# Mus musculus Armc10 (Armadillo repeat-containing protein 10) [Q9D0L7] (entries 1 to 162 of 325)

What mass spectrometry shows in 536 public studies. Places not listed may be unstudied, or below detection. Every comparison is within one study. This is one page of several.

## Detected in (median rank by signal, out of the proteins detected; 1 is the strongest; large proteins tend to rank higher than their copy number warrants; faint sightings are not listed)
- primary neurons [#430 of 9200 (1 study)]
- dentate gyrus [#480 of 4700 (1 study)]
- embryonic cerebral cortex [#770 of 6200 (2 studies, 500 to 1000)]
- liver-recruited macrophages [#760 of 4600 (1 study)]
- late 2-cell embryo [#820 of 5200 (2 studies, 650 to 980)]
- late 1-cell embryo [#890 of 5200 (2 studies, 700 to 1100)]
- pancreatic islets [#930 of 5700 (6 studies, 550 to 2100)]
- inhibitory forebrain neurons [#780 of 3800 (1 study)]
- morula [#730 of 3300 (3 studies, 640 to 1400)]
- KP-1 cells [#780 of 3600 (1 study)]
- 4-cell embryo [#610 of 2000 (3 studies, 560 to 840)]
- 1-cell embryo [#640 of 2000 (2 studies, 530 to 740)]
- 2-cell embryo [#610 of 1800 (2 studies, 450 to 780)]
- cortical cultures (Mus musculus with Human alphaherpesvirus 1) [#920 of 4100 (1 study)]
- gastric epithelial cells [#970 of 4400 (1 study)]
- MII oocytes [#1100 of 5200 (3 studies, 880 to 1400)]
- germinal vesicle oocytes [#920 of 3800 (2 studies, 630 to 1200)]
- MIN6 cells [#1200 of 5600 (2 studies, 570 to 1800)]
- mIMCD-3 cells [#1100 of 5100 (2 studies, 890 to 1300)]
- 8-cell embryo [#690 of 1900 (4 studies, 570 to 840)]
- cortical cultures [#1000 of 4200 (1 study)]
- intestinal crypt (Paneth cell-enriched) [#510 of 1000 (1 study)]
- metaphase II oocytes [#650 of 1600 (1 study)]
- retinal progenitor cells [#1100 of 4700 (1 study)]
- bEnd.3 cells [#1200 of 5300 (2 studies, 1100 to 1300)]
- blastocyst [#1100 of 4300 (4 studies, 900 to 1800)]
- embryo head [#1500 of 7400 (1 study)]
- cortical neurons [#1200 of 5200 (8 studies, middle half 960 to 1400)]
- cortical neurons (Mus musculus with West Nile virus) [#1200 of 4800 (1 study)]
- hippocampal neurons [#1500 of 7300 (2 studies, 1300 to 1700)]
- oocytes [#1100 of 3600 (4 studies, 880 to 1200)]
- kidney medullary cells [#1200 of 4200 (1 study)]
- MEF cells [#1300 of 5100 (1 study)]
- oocytes and preimplantation embryos [#920 of 2600 (1 study)]
- LM3 cells [#1400 of 5800 (1 study)]
- KPK cells [#1100 of 3700 (1 study)]
- cortex [#1300 of 5400 (2 studies, 690 to 2000)]
- large intestine [#1600 of 7300 (1 study)]
- embryo [#1300 of 5400 (2 studies, 900 to 1800)]
- kidney tubules [#1400 of 6100 (2 studies, 1400 to 1500)]
- lung adenocarcinoma cells [#1400 of 5500 (1 study)]
- colon epithelial cells [#1300 of 4700 (5 studies, 810 to 2600)]
- peritoneal macrophages [#1500 of 6800 (1 study)]
- intestinal epithelial cells [#1600 of 7300 (1 study)]
- colon epithelium (Mus musculus with Citrobacter rodentium) [#1500 of 6300 (1 study)]
- splenic red pulp macrophages [#1600 of 6400 (1 study)]
- marginal zone B cells [#1400 of 4900 (1 study)]
- splenic marginal zone B cells [#1400 of 4900 (1 study)]
- B16-F10 cells [#1700 of 7400 (1 study)]
- CD4+ T cells [#1700 of 6600 (8 studies, middle half 1500 to 2300)]
- activated B cells [#1800 of 7800 (2 studies, 1400 to 2200)]
- cardiac outflow tract [#1600 of 6200 (1 study)]
- head [#1600 of 5800 (1 study)]
- intestinal organoids [#1600 of 5300 (2 studies, 1300 to 1900)]
- mesangial cells [#1300 of 3500 (1 study)]
- bone marrow [#1800 of 6200 (3 studies, 1200 to 3100)]
- kidney glomerulus [#2100 of 8800 (1 study)]
- thymus [#2000 of 7800 (3 studies, 1700 to 2000)]
- frontal cortex [#1500 of 4200 (1 study)]
- small intestine epithelium [#1500 of 4200 (2 studies, 1400 to 1600)]
- peritoneal mast cells [#1600 of 4700 (1 study)]
- visceral adipose tissue [#2100 of 8700 (1 study)]
- neocortex [#1700 of 5100 (1 study)]
- hypothalamus [#1900 of 6300 (5 studies, 1700 to 3800)]
- brain endothelial cells [#1500 of 4300 (5 studies, 1100 to 2400)]
- subcutaneous adipose tissue [#2200 of 8700 (1 study)]
- embryonic stem cells [#1700 of 5000 (24 studies, middle half 1600 to 1900)]
- gonadal adipose tissue [#1900 of 6400 (1 study)]
- reprogrammed hepatocytes [#1500 of 3800 (1 study)]
- small intestine [#1900 of 6000 (2 studies, 1600 to 2100)]
- skin fibroblasts [#1800 of 5400 (1 study)]
- fibroblasts [#2000 of 6400 (2 studies, 1800 to 2100)]
- hematopoietic progenitor cells [#2000 of 6600 (1 study)]
- CD8+ T cells [#2000 of 6700 (12 studies, middle half 1600 to 2600)]
- circle of Willis [#1600 of 4000 (1 study)]
- macrophages [#1800 of 5500 (2 studies, 1700 to 2000)]
- anterior presomitic mesoderm [#2200 of 7500 (1 study)]
- gastruloids [#1800 of 5000 (1 study)]
- blood progenitor cells [#2300 of 8300 (1 study)]
- spleen B cells [#1900 of 5900 (2 studies, 1800 to 2000)]
- brainstem [#1800 of 5000 (2 studies, 1600 to 1900)]
- B cells [#2000 of 6000 (3 studies, 1200 to 2200)]
- Hoxb8 progenitor cells [#1700 of 4800 (1 study)]
- EpH4 cells [#1100 of 1800 (1 study)]
- Neuro-2a cells [#2100 of 6900 (3 studies, 1900 to 2100)]
- cultured microglia [#2100 of 7000 (1 study)]
- posterior presomitic mesoderm [#2200 of 7400 (1 study)]
- naive CD4+ T cells [#1200 of 2300 (2 studies, 870 to 1600)]
- full-grown oocytes [#1400 of 3200 (2 studies, 1000 to 1800)]
- spinal cord macrophages [#2300 of 8400 (1 study)]
- alveolar type 2 cells [#1600 of 3700 (1 study)]
- cecal submucosal edema [#1200 of 2100 (1 study)]
- T cells [#1800 of 5100 (4 studies, 990 to 2400)]
- Y1 cells [#1500 of 3400 (1 study)]
- lens [#1500 of 3200 (1 study)]
- prefrontal cortex [#1900 of 5600 (4 studies, 1300 to 2200)]
- ventral tegmental area [#1500 of 3200 (1 study)]
- cardiomyocytes [#2000 of 5800 (2 studies, 1800 to 2100)]
- spermatogonia [#2000 of 5900 (2 studies, 1800 to 2200)]
- cultured hippocampal neurons [#1700 of 4400 (1 study)]
- proximal colon [#2000 of 5900 (1 study)]
- forebrain excitatory neurons [#1800 of 4700 (1 study)]
- distal colon [#2000 of 6000 (1 study)]
- ovary [#2200 of 6900 (2 studies, 1300 to 3000)]
- cortical thymic epithelial cells [#1400 of 2900 (1 study)]
- peritoneal exudate cells [#1800 of 4700 (1 study)]
- lung [#2000 of 5700 (19 studies, middle half 1500 to 2500)]
- bone marrow pro/pre-B cells [#1700 of 4200 (1 study)]
- GT1-7 cells [#1600 of 3700 (1 study)]
- muscle satellite cells [#1400 of 2700 (1 study)]
- CGR8 cells [#2100 of 6000 (1 study)]
- neural retina [#2200 of 6200 (2 studies, 1900 to 2400)]
- corpus callosum [#1900 of 5100 (2 studies, 1600 to 2300)]
- cerebellum [#2100 of 6200 (4 studies, 1600 to 2700)]
- olfactory bulb [#1400 of 2800 (1 study)]
- naive CD8+ T cells [#1900 of 4700 (2 studies, 1600 to 2100)]
- somites [#2400 of 7500 (1 study)]
- natural killer cells [#1900 of 4600 (2 studies)]
- pluripotent stem cells [#2300 of 7000 (1 study)]
- thoracic aorta [#2500 of 7900 (1 study)]
- lung tumor [#2000 of 5000 (2 studies, 1200 to 2800)]
- striatum [#2100 of 5400 (6 studies, 1400 to 3500)]
- brain [#2100 of 5700 (36 studies, middle half 1600 to 2500)]
- spermatocytes [#2400 of 7000 (1 study)]
- LLC cells [#2100 of 5500 (1 study)]
- pancreatic epithelial cells [#2100 of 5400 (1 study)]
- dorsal root ganglion [#2600 of 7900 (3 studies, 1200 to 3500)]
- hippocampus [#1900 of 4500 (34 studies, middle half 1600 to 2300)]
- small cell lung cancer cells [#2200 of 5700 (1 study)]
- neural stem cells [#1800 of 4000 (3 studies, 840 to 2200)]
- retina [#2000 of 4600 (8 studies, middle half 1600 to 2100)]
- jejunum [#2400 of 6700 (2 studies, 1700 to 3100)]
- superior mesenteric artery [#1400 of 2400 (1 study)]
- right atrium [#2200 of 5500 (2 studies, 2000 to 2300)]
- fetal liver HSPCs [#1800 of 3800 (1 study)]
- adipose tissue [#2400 of 6500 (1 study)]
- Hepa 1-6 cells [#2300 of 6100 (2 studies, 1200 to 3400)]
- bone marrow-derived macrophages [#2300 of 6200 (7 studies, 1800 to 3200)]
- spleen [#2400 of 6600 (11 studies, middle half 1400 to 3200)]
- left atrium [#2100 of 5300 (2 studies, 1900 to 2300)]
- kidney [#2200 of 5800 (20 studies, middle half 1800 to 2600)]
- microglia [#2300 of 6100 (8 studies, middle half 2000 to 2700)]
- glomerulus [#2200 of 5100 (4 studies, 1200 to 3000)]
- muscle [#1800 of 3500 (1 study)]
- astrocytes [#2500 of 6800 (2 studies, 2300 to 2600)]
- embryonic fibroblasts [#2400 of 6500 (17 studies, middle half 2300 to 2700)]
- ileum [#2400 of 6100 (1 study)]
- preosteoclasts [#2300 of 5600 (1 study)]
- nucleus accumbens [#1800 of 3600 (2 studies, 1100 to 2600)]
- primary myoblasts [#2200 of 5000 (2 studies, 1800 to 2600)]
- Hoxb8-derived macrophages [#2200 of 5100 (2 studies, 2000 to 2400)]
- neuroblastoma tumor [#2800 of 8200 (2 studies, 1700 to 3900)]
- glomeruli [#3000 of 9700 (1 study)]
- stomach [#2700 of 7700 (3 studies, 1200 to 3600)]
- aorta [#2100 of 4400 (3 studies, 1800 to 2100)]
- cerebral cortex [#2300 of 5600 (12 studies, middle half 1800 to 3100)]
- iKras PDAC cells [#2200 of 5100 (1 study)]
- MutuDC cells [#2500 of 6400 (1 study)]
- brown adipose tissue [#2300 of 5300 (6 studies, 2000 to 3100)]
- lung fibroblasts [#2700 of 7100 (1 study)]
- cytotoxic T cells [#2600 of 6600 (5 studies, 2300 to 3600)]
- colon [#2100 of 4400 (8 studies, middle half 2000 to 2200)]